# SOD2 (Superoxide dismutase [Mn], mitochondrial) in Bos taurus

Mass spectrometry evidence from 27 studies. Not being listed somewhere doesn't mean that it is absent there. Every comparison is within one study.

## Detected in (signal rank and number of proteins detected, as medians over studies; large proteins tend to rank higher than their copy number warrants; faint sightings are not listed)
• rumen wall — rank 31 of 560 (1 study)
• submandibular gland — rank 140 of 3100 (1 study)
• sperm — rank 150 of 1700 (3 studies, 88 to 270)
• liver — rank 110 of 720 (1 study)
• myoblasts — rank 380 of 4800 (1 study)
• arcuate nucleus — rank 380 of 4300 (1 study)
• foodcrust — rank 92 of 230 (1 study)
• 4-6 cell embryo — rank 260 of 1600 (1 study)
• kidney — rank 510 of 5200 (1 study)
• 8-12 cell embryo — rank 310 of 1600 (1 study)
• skeletal muscle — rank 250 of 940 (1 study)
• embryo — rank 370 of 1700 (1 study)
• corpus luteum — rank 400 of 1700 (1 study)
• longissimus thoracis muscle — rank 290 of 600 (1 study)
• anterior pituitary — rank 730 of 3800 (1 study)
• blastocyst — rank 560 of 2200 (2 studies, 520 to 590)
• milk somatic cells — rank 490 of 1500 (1 study)
• cerebral cortex — rank 470 of 1200 (1 study)
• testis — rank 960 of 4400 (1 study)
• granulosa cells — rank 990 of 4100 (1 study)
• oocytes — rank 510 of 840 (1 study)
• rumen epithelium — rank 1200 of 3000 (1 study)
• cumulus cells — rank 1100 of 2100 (1 study)
• MDBK cells (Bos taurus with Caprine alphaherpesvirus 1) — rank 1500 of 3100 (1 study)
• MDBK cells — rank 1600 of 3100 (1 study)

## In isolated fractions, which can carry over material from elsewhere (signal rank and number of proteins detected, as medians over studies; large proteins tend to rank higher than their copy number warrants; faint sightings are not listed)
• heart, mitochondria — rank 82 of 3500 (1 study)
• rod outer segments, membranes — rank 440 of 2900 (1 study)

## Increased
• TNFα/IL-6/sIL-6R cytokines vs untreated, in culture medium of knee articular cartilage explants from 1-2-week-old calves: 17-fold (n=3)
• injury plus cytokines vs untreated, in culture medium of knee articular cartilage explants from 1-2-week-old calves: 19-fold (n=3)
• estrous cycle day 8-12 vs day 5-7, in corpus luteum of German Fleckvieh dairy cows: 5.9-fold (n=8)
• conventional differentiation medium vs undifferentiated myoblasts in myoblast medium, in primary bovine myoblast lines derived from skeletal muscle and expanded in culture: 3.2-fold (n=2)